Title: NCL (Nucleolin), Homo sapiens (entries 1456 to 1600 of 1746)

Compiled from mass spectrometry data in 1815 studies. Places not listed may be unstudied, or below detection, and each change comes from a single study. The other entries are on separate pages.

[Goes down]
* retinoic acid then retinoic acid plus TPA in 10% FBS for 6 days vs undifferentiated [human SH-SY5Y neuroblastoma cells]: 1.5-fold (n=3)
* retinoic acid in 3% FBS for 6 days vs undifferentiated [human SH-SY5Y neuroblastoma cells]: 1.7-fold (n=3)
* retinoic acid then retinoic acid plus TPA in 3% FBS for 6 days vs undifferentiated [human SH-SY5Y neuroblastoma cells]: 1.5-fold (n=3)
* 2 days after wounding vs 1 day after wounding [full-thickness skin biopsies from leg wounds of healthy older adults]: 1.6-fold (n=14)
* periprosthetic joint infection vs non-infectious arthroplasty failure [sonicate fluid from arthroplasty components removed at revision surgery from people]: 2.1-fold (n=24)
* PMA-differentiated M0 macrophages vs undifferentiated THP-1 monocytes [PMA-differentiated human THP-1 macrophages vs human THP-1 cells]: 1.9-fold (n=3)
* squamous cell carcinoma vs basal cell carcinoma [tumour interstitial fluid from human skin tumour biopsies]: 1.9-fold (n=7)
* DON vs untreated [human U1 promonocytic cells latently infected with HIV-1]: 1.3-fold (n=3)
* DON plus prostratin vs untreated [human U1 promonocytic cells latently infected with HIV-1]: 1.4-fold (n=3)
* DON plus prostratin vs untreated [human U937 promonocytic cells]: 1.4-fold (n=3)
* reconditioning with whole blood vs decellularized [tissue-engineered human veins]: 1.4-fold (n=15)
* aging vs control [human WI-38 fibroblast cells]: 1.6-fold

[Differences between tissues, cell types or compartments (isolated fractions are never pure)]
* embryonal carcinoma cells vs foreskin fibroblasts [Homo sapiens]: 2.6-fold higher (n=3)
* late vs early endosomes, infected without amphotericin B [Homo sapiens A549 cells]: 2.7-fold lower (n=3)
* primary adipocytes vs stromal vascular fraction [Homo sapiens]: 2.9-fold lower (n=7)
* anion exchange early peak vs protein extract [guanidine-HCl extracts of thoracic aortic aneurysm tissue from patients]: 18-fold higher (n=3)
* anion exchange late peak vs early peak [guanidine-HCl extracts of thoracic aortic aneurysm tissue from patients]: 11-fold lower (n=3)
* heparin cation exchange peak vs protein extract [guanidine-HCl extracts of thoracic aortic aneurysm tissue from patients]: 12-fold lower (n=4)
* immune-enriched vs tumor-enriched cellular neighborhood [archival FFPE triple-negative breast cancer tissue, laser-microdissected cellular neighborhoods]: 2-fold lower (n=4)
* CAF secretome vs colorectal cancer cell secretome [Homo sapiens culture medium]: 2-fold lower (n=9)
* nucleus vs cytosol, resting cells [Homo sapiens CD4+ T cells]: 2-fold higher (n=3)
* membrane/organelle fraction vs cytosol, resting cells [Homo sapiens CD4+ T cells]: 2-fold higher (n=3)
* artery vs adjacent parenchyma, non-demented control [Homo sapiens]: 2.4-fold higher (n=4)
* nucleus vs cytoplasm in mock-infected cells [Homo sapiens cultured cells]: 8.1-fold higher (n=4)
* exomeres vs extracellular vesicle pellet, 2D culture [conditioned medium of human DiFi colorectal cancer cells]: 13-fold higher (n=3)
* supermeres vs extracellular vesicle pellet, 2D culture [conditioned medium of human DiFi colorectal cancer cells]: 21-fold higher (n=3)
* supermeres vs extracellular vesicle pellet, 3D culture [conditioned medium of human DiFi colorectal cancer cells]: 2.8-fold higher (n=3)
* embryonic stem cells vs foreskin fibroblasts [Homo sapiens]: 3.3-fold higher (n=3)
* FOXJ1-positive vs FOXJ1-negative epithelium [laser-microdissected epithelial cells from human fallopian tube lesions and high-grade serous carcinoma]: 1.6-fold lower (n=25)
* fibroblastic foci vs IPF alveoli [laser-capture microdissected formalin-fixed lung tissue from humans]: 2.9-fold higher (n=12)
* fibroblasts vs iPSCs [Homo sapiens]: 2.1-fold lower (n=3)
* foreskin fibroblasts vs H9 embryonic stem cells [Homo sapiens]: 2-fold lower (n=3)
* foreskin fibroblasts vs HS980 embryonic stem cells [Homo sapiens]: 1.9-fold lower (n=3)
* tumor cell regions vs cancer-associated fibroblast regions [Homo sapiens]: 2.3-fold higher (n=3)
* plasma membrane vs crude membrane in HBMEC/ciB cells [Homo sapiens HBMEC/ciB cells]: 1.7-fold lower (n=3)
* HBMEC/ciB vs hCMEC/D3 plasma membrane [Homo sapiens plasma membrane]: 1.6-fold lower (n=3)
* plasma membrane vs crude membrane in hCMEC/D3 cells [Homo sapiens hCMEC/D3 cells]: 2.1-fold lower (n=3)
* nuclear fraction vs cytoplasmic fraction [Homo sapiens HEK293F cells]: 1.9-fold higher (n=4)
* microsomes vs cell lysate [human HEK293T cells expressing cleavable epitope-tagged REEP5]: 6.3-fold higher (n=3)
* microsomes vs cell lysate [human HEK293T cells expressing cleavable epitope-tagged SEC61b]: 7.1-fold higher (n=3)
* HepG2 cells vs PH5CH hepatocytes [Homo sapiens]: 1.6-fold higher (n=3)
* HUVECs vs iPSCs [Homo sapiens]: 2.7-fold lower (n=3)
* neurites vs somata, wild-type ZNF804A [Homo sapiens iPSC-derived cortical neurons]: 2.2-fold lower (n=5)
* 100,000 g pellet vs 10,000 g pellet [extracellular vesicles from conditioned medium of human Jurkat cells]: 1.9-fold lower (n=3)
* CD44-negative GLAST-negative oligodendrocyte-like cells vs CD44-positive GLAST-positive astrocyte-like cells [sorted cells of the IDH1-mutant astrocytoma-derived line LGG275 after growth factor withdrawal]: 1.9-fold higher (n=3)
* liver sinusoidal endothelial cells vs hepatocytes [Homo sapiens]: 1.8-fold higher (n=3)
* low-density vs normal-density neutrophils, both from G-CSF-treated donors [Homo sapiens]: 2.5-fold higher (n=6)
* low-density vs normal-density neutrophils, both after surgery [Homo sapiens]: 3.6-fold higher (n=4)
* MoVes vs small EVs [extracellular vesicles from human MDA-MB-231 breast cancer cells]: 9.9-fold lower (n=3)
* monocytes vs CD8+ T cells [Homo sapiens]: 1.8-fold lower (n=4)
* extracellular vesicle fraction vs soluble factor fraction [serum-free conditioned medium of human MRC5 lung fibroblasts]: 6.7-fold lower (n=5)
* hSYN1::dTomato+ neurons vs SOX2::EGFP+ progenitors at day 60 [Homo sapiens]: 1.3-fold lower (n=3)
* stroma vs tumor epithelium [Homo sapiens]: 2.6-fold lower (n=15)
* PC3 vs 22RV1 cells, both vehicle controls in full medium [Homo sapiens]: 2.7-fold higher (n=2)
* RKO cells vs iPSCs [Homo sapiens]: 1.3-fold lower (n=3)
* spinal cord vs cerebral cortex [formalin-fixed paraffin-embedded mid-gestation human fetal brain tissue (14-16 gestational weeks)]: 1.7-fold lower (n=6)
* small extracellular vesicles vs cell lysate [human SW480 colorectal cancer cells]: 790-fold lower (n=3)
* large extracellular vesicles vs cell lysate [human SW480 colorectal cancer cells]: 330-fold lower (n=3)
* small membrane-bound remnants vs cell lysate [human SW480 colorectal cancer cells]: 12-fold lower (n=3)
* small extracellular vesicles vs cell lysate [human SW620 colorectal cancer cells]: 3800-fold lower (n=3)
* large extracellular vesicles vs cell lysate [human SW620 colorectal cancer cells]: 390-fold lower (n=3)
* small membrane-bound remnants vs cell lysate [human SW620 colorectal cancer cells]: 18-fold lower (n=3)
* extracellular vesicles vs whole cell lysate [Homo sapiens trophectoderm stem cells]: 5.8-fold lower (n=6)
* white matter vs cortex in control brain [laser-microdissected formalin-fixed post-mortem human brain tissue]: 1.5-fold higher (n=3)

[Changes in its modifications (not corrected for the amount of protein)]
* K102 acetylation (P19338): MS-275 (3 µM, 24 h) vs untreated [human HAP1 cells]: 2.3-fold higher (n=3)
* K102 acetylation (P19338): HDAC3 knockout with catalytically inactive HDAC3 vs wild type [human HAP1 cells]: 1.6-fold higher (n=3)
* K109 acetylation (P19338): MS-275 (3 µM, 24 h) vs untreated [human HAP1 cells]: 2.6-fold higher (n=3)
* K109 acetylation (P19338): HDAC3 knockout with catalytically inactive HDAC3 vs wild type [human HAP1 cells]: 1.6-fold higher (n=3)
* K109 acetylation (P19338): KANSL2 knockout vs wild type [human JJN3 multiple myeloma cells]: 1.4-fold higher (n=4)
* K116 acetylation (P19338): KANSL2 knockout vs wild type [human JJN3 multiple myeloma cells]: 1.4-fold higher (n=4)
* K124 acetylation (P19338): MS-275 (3 µM, 24 h) vs untreated [human HAP1 cells]: 2.2-fold higher (n=3)
* K124 acetylation (P19338): HDAC3 knockout with catalytically inactive HDAC3 vs wild type [human HAP1 cells]: 1.6-fold higher (n=3)
* K124 acetylation (P19338): KANSL2 knockout vs wild type [human JJN3 multiple myeloma cells]: 1.3-fold higher (n=4)
* K132 acetylation (P19338): MS-275 (3 µM, 24 h) vs untreated [human HAP1 cells]: 2.5-fold higher (n=3)
* K132 acetylation (P19338): HDAC3 knockout with catalytically inactive HDAC3 vs wild type [human HAP1 cells]: 1.5-fold higher (n=3)
* K132 acetylation (P19338): KANSL2 knockout vs wild type [human JJN3 multiple myeloma cells]: 1.4-fold higher (n=4)
* K15 acetylation (P19338): MS-275 (3 µM, 24 h) vs untreated [human HAP1 cells]: 1.5-fold lower (n=3)
* K16 acetylation (P19338): MS-275 (3 µM, 6 h) vs untreated [human HAP1 cells]: 1.3-fold higher (n=3)
* K16 acetylation (P19338): MS-275 (3 µM, 24 h) vs untreated [human HAP1 cells]: 2.2-fold higher (n=3)
* K16 acetylation (P19338): HDAC3 knockout with catalytically inactive HDAC3 vs wild type [human HAP1 cells]: 1.8-fold higher (n=3)
* K228 acetylation (P19338): MS-275 (3 µM, 24 h) vs untreated [human HAP1 cells]: 1.3-fold higher (n=3)
* K228 acetylation (P19338): HDAC3 knockout with catalytically inactive HDAC3 vs wild type [human HAP1 cells]: 1.6-fold higher (n=3)
* K294 acetylation (P19338): HDAC3 knockout with catalytically inactive HDAC3 vs wild type [human HAP1 cells]: 1.5-fold higher (n=3)
* K324 acetylation (P19338): KANSL2 knockout vs wild type [human JJN3 multiple myeloma cells]: 1.4-fold higher (n=4)
* K333 ubiquitination (GlyGly on lysine) (P19338): 3-IB-PP1 (5 min) vs DMSO [human TMD8 B-cell lymphoma cells expressing analog-sensitive CSK-T266G]: 3.1-fold higher (n=3)
* K398 ubiquitination (GlyGly on lysine) (P19338): serpinc1 overexpression vs control lentivirus [human HepG2 cells stably transduced with lentivirus]: 1.9-fold higher (n=3)
* K63 acetylation (P19338): MS-275 (3 µM, 24 h) vs untreated [human HAP1 cells]: 1.4-fold lower (n=3)
* K70 acetylation (P19338): MS-275 (3 µM, 6 h) vs untreated [human HAP1 cells]: 1.4-fold higher (n=3)
* K70 acetylation (P19338): MS-275 (3 µM, 24 h) vs untreated [human HAP1 cells]: 1.6-fold higher (n=3)
* K70 acetylation (P19338): HDAC3 knockout with catalytically inactive HDAC3 vs wild type [human HAP1 cells]: 1.4-fold higher (n=3)
* K79 acetylation (P19338): MS-275 (3 µM, 6 h) vs untreated [human HAP1 cells]: 1.6-fold higher (n=3)
* K79 acetylation (P19338): MS-275 (3 µM, 24 h) vs untreated [human HAP1 cells]: 3.5-fold higher (n=3)
* K79 acetylation (P19338): HDAC3 knockout with catalytically inactive HDAC3 vs wild type [human HAP1 cells]: 1.5-fold higher (n=3)
* K87 acetylation (P19338): MS-275 (3 µM, 6 h) vs untreated [human HAP1 cells]: 1.4-fold higher (n=3)
* K87 acetylation (P19338): MS-275 (3 µM, 24 h) vs untreated [human HAP1 cells]: 2.9-fold higher (n=3)
* K87 acetylation (P19338): HDAC3 knockout with catalytically inactive HDAC3 vs wild type [human HAP1 cells]: 1.6-fold higher (n=3)
* K9 acetylation (P19338): KANSL2 knockout vs wild type [human JJN3 multiple myeloma cells]: 1.5-fold higher (n=4)
* K95 acetylation (P19338): MS-275 (3 µM, 6 h) vs untreated [human HAP1 cells]: 1.4-fold higher (n=3)
* K95 acetylation (P19338): MS-275 (3 µM, 24 h) vs untreated [human HAP1 cells]: 2.8-fold higher (n=3)
* K95 acetylation (P19338): HDAC3 knockout with catalytically inactive HDAC3 vs wild type [human HAP1 cells]: 1.6-fold higher (n=3)
* K95 acetylation (P19338): KANSL2 knockout vs wild type [human JJN3 multiple myeloma cells]: 1.5-fold higher (n=4)
* S12 phosphorylation (C9JWL1): 18 nM carfilzomib (24 h) vs DMSO [human MM.1S multiple myeloma cells]: 19-fold higher (n=3)
* S145 phosphorylation (P19338): RICTOR shRNA vs scrambled shRNA, both after ionizing irradiation [human ACHN kidney cancer cells with RICTOR shRNA vs human ACHN kidney cancer cells with scrambled shRNA]: 58-fold higher (n=4)
* S145 phosphorylation (P19338): LB-100 (4 µM, 12 h) vs untreated [human SW-480 colorectal adenocarcinoma cells]: 1.8-fold lower (n=4)
* S145 and/or S153 phosphorylation (P19338): cardiac progenitor cell EVs (30 min) vs PBS [human HMEC-1 microvascular endothelial cells]: 2.9-fold lower (n=3)
* S145 and/or S153 phosphorylation (P19338): calcium ionophore-derived EVs (30 min) vs PBS [human HMEC-1 microvascular endothelial cells]: 3.5-fold higher (n=3)
* S153 phosphorylation (P19338): RICTOR shRNA vs scrambled shRNA, both after ionizing irradiation [human ACHN kidney cancer cells with RICTOR shRNA vs human ACHN kidney cancer cells with scrambled shRNA]: 58-fold higher (n=4)
* S153 phosphorylation (P19338): LB-100 (4 µM, 12 h) vs untreated [human SW-480 colorectal adenocarcinoma cells]: 2-fold lower (n=4)
* S18 phosphorylation (C9JWL1): 18 nM carfilzomib (24 h) vs DMSO [human MM.1S multiple myeloma cells]: 11-fold higher (n=3)
* S184 phosphorylation (P19338): 2 µM rosiglitazone vs solvent control [differentiated human SGBS adipocytes at day 12]: 1.7-fold lower (n=4)
* S206 phosphorylation (P19338): calcium ionophore-derived EVs (30 min) vs PBS [human HMEC-1 microvascular endothelial cells]: 1.7-fold higher (n=3)
* S206 phosphorylation (P19338): 2 µM rosiglitazone vs solvent control [differentiated human SGBS adipocytes at day 12]: 1.7-fold lower (n=4)
* S206 phosphorylation (P19338): LB-100 (4 µM, 12 h) vs untreated [human SW-480 colorectal adenocarcinoma cells]: 2.4-fold lower (n=4)
* S25 phosphorylation (C9JWL1): 18 nM carfilzomib (24 h) vs DMSO [human MM.1S multiple myeloma cells]: 11-fold higher (n=3)
* S28 phosphorylation (P19338): 18 nM carfilzomib (24 h) vs DMSO [human MM.1S multiple myeloma cells]: 14-fold higher (n=3)
* S28 phosphorylation (P19338): USP7 inhibitor (4 h) vs untreated [human retinal pigment epithelial cells]: 2.1-fold lower (n=2)
* S28 phosphorylation (P19338): okadaic acid vs untreated [human retinal pigment epithelial cells]: 1.5-fold lower (n=3)
* S28 and/or S34 phosphorylation (P19338): hypoxia and glucose deprivation vs normoxia and glucose-replete [human 5637 bladder cancer cells]: 2.3-fold lower (n=3)
* S28 and/or S34 phosphorylation (P19338): SARS-CoV-2 infection (24 h) vs mock [human A549-ACE2 cells]: 1.8-fold lower (n=3)
* S28 and/or S34 phosphorylation (P19338): vvDD-IL2 vaccinia virus infection vs mock [human PANC-1 pancreatic carcinoma cells]: 1.7-fold lower (n=4)
* S34 phosphorylation (P19338): 18 nM carfilzomib (24 h) vs DMSO [human MM.1S multiple myeloma cells]: 13-fold higher (n=3)
* S41 phosphorylation (P19338): 18 nM carfilzomib (24 h) vs DMSO [human MM.1S multiple myeloma cells]: 11-fold higher (n=3)
* S42 phosphorylation (P19338): 18 nM carfilzomib (24 h) vs DMSO [human MM.1S multiple myeloma cells]: 16-fold higher (n=3)
* S423 phosphorylation (P19338): vvDD-IL2 vaccinia virus infection vs mock [human PANC-1 pancreatic carcinoma cells]: 2.5-fold higher (n=4)
* S458 phosphorylation (P19338): cisplatin for 24 h vs untreated, V5 control cells [human OVCAR5 ovarian cancer cells]: quantified only in V5 untreated (n=4)
* S460 phosphorylation (P19338): 18 nM carfilzomib (24 h) vs DMSO [human MM.1S multiple myeloma cells]: 16-fold higher (n=3)
* S482 phosphorylation (P19338): vvDD-IL2 vaccinia virus infection vs mock [human PANC-1 pancreatic carcinoma cells]: 2.3-fold higher (n=4)
* S496 phosphorylation (P19338): 10% serum (10 min) vs untreated [human MIA PaCa-2 cells]: 120-fold lower (n=4)
* S542 phosphorylation (P19338): 30 min anti-IgM stimulation vs unstimulated, both with DMSO solvent [human BL-2 Burkitt lymphoma cells]: 1.6-fold lower (n=2)
* S563 phosphorylation (P19338): CT45 siRNA vs control siRNA, carboplatin [human 59M ovarian cancer cells]: 3.1-fold lower (n=4)
* S563 phosphorylation (P19338): 10% serum (10 min) vs untreated [human BT-474 cells]: 1.6-fold lower (n=4)
* S563 phosphorylation (P19338): 10% serum (10 min) vs untreated [human DLD-1 cells]: 1.6-fold lower (n=4)
* S563 phosphorylation (P19338): 10% serum (10 min) vs untreated [human HaCaT cells]: 2.2-fold lower (n=4)
* S563 phosphorylation (P19338): YBX1 shRNA knockdown vs non-targeting shRNA [human HEL erythroleukemia cells carrying JAK2 V617F]: 3.8-fold higher (n=4)
* S563 phosphorylation (P19338): overnight delay vs direct processing, both snap-frozen [mononuclear cells from acute myeloid leukemia patient blood, snap-frozen]: 2.7-fold lower (n=2)
* S563 phosphorylation (P19338): 10% serum (10 min) vs untreated [human ML-1 cells]: 1.6-fold lower (n=4)
* S563 phosphorylation (P19338): cisplatin for 24 h vs untreated, V5 control cells [human OVCAR5 ovarian cancer cells]: 3.6-fold lower (n=4)
* S563 phosphorylation (P19338): cisplatin for 24 h vs untreated, V5-CT45 cells [human OVCAR5 ovarian cancer cells]: 6.9-fold lower (n=4)
* S563 phosphorylation (P19338): vvDD-IL2 vaccinia virus infection vs mock [human PANC-1 pancreatic carcinoma cells]: 1.4-fold lower (n=4)
* S563 phosphorylation (P19338): GLP-1 (100 nM) vs buffer with 10 mM glucose [human pancreatic islets from an organ donor]: 9.3-fold lower (n=4)
* S563 phosphorylation (P19338): okadaic acid vs untreated [human retinal pigment epithelial cells]: 1.4-fold lower (n=3)
* S563 phosphorylation (P19338): 8 days vs 0 min of differentiation [human pluripotent stem cells differentiating into cerebral organoids]: 1.7-fold lower (n=4)
* S563 phosphorylation (P19338): MRTX1257 (72 h) vs DMSO [human SW837 colorectal cancer cells]: 1.5-fold lower (n=4)
* S563 phosphorylation (P19338): lipid-tethered Siglec-9 glycopolypeptide vs vehicle, both with LPS for 5 min [CMAS knockout THP-1 macrophages stimulated with LPS]: 1.5-fold lower (n=3)
* S580 phosphorylation (P19338): MitoQ vs untreated [human BE(2)-C MYCN-amplified neuroblastoma cells]: quantified only in MitoQ (n=3)